# dhp-2 Dihydropyrimidinase 2, Caenorhabditis elegans [Q18677]

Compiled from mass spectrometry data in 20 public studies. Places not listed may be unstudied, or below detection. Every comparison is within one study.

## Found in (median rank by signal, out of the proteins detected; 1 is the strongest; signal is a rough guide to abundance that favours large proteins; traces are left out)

• dauer larva: rank 1300 of 3100 (1 study)
• whole body: rank 1700 of 5100 (7 studies, 570 to 3500)
• L4 larva: rank 1900 of 6000 (1 study)
• larva: rank 1500 of 3300 (1 study)
• young adult: rank 2000 of 5200 (2 studies, 1700 to 2300)
• whole animal: rank 2300 of 5500 (2 studies, 2100 to 2500)
• whole organism: rank 2100 of 4500 (5 studies, 890 to 2400)
• gravid adult: rank 2400 of 3400 (1 study)

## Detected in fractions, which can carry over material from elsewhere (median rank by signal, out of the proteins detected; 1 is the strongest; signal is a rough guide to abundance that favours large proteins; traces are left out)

• whole-animal lysate, soluble fraction: rank 990 of 4000 (1 study)

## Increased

• single whole adult Caenorhabditis elegans worms; adult day 5 vs adult day 1: quantified only in Day 5 (n=11)
• insoluble fraction of lysate from non-synchronized hsp-17 deletion Caenorhabditis elegans heated at 37 °C; added Sip1 vs no added chaperone: 3.8x (n=4)
• whole adult C. elegans worms; daf-2(e1370) vs wild type, both at day 15 of adulthood: 2x (n=4)

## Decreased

• insoluble fraction of lysate from non-synchronized hsp-17 deletion Caenorhabditis elegans heated at 37 °C; added Hsp16.2 vs no added chaperone: 3.6x (n=4)
• whole adult C. elegans worms; day 15 vs day 1 of adulthood, wild type: 2.2x (n=4)

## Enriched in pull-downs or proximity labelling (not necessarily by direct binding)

• antiserum co-immunoprecipitations from lysate of mixed-stage Caenorhabditis elegans worms; Sip1 pull-down vs pre-immune serum control, at 37 °C: 6.5x (n=3)
• antiserum co-immunoprecipitations from lysate of mixed-stage Caenorhabditis elegans worms; Hsp16.2 pull-down vs pre-immune serum control, at 37 °C: 6.3x (n=3)